## Homo sapiens AMY1C (Alpha-amylase 1C)

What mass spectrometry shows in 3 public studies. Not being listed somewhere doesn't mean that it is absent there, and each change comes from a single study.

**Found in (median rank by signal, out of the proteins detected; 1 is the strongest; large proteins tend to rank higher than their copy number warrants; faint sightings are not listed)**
• municipal wastewater influent (microbial community with Homo sapiens) | rank 66 of 9000 (1 study)
• salivary gland stone | rank 44 of 260 (1 study)

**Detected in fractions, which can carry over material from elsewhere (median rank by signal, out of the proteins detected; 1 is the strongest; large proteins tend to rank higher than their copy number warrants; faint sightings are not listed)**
• saliva, extracellular vesicles | rank 8 of 1100 (1 study)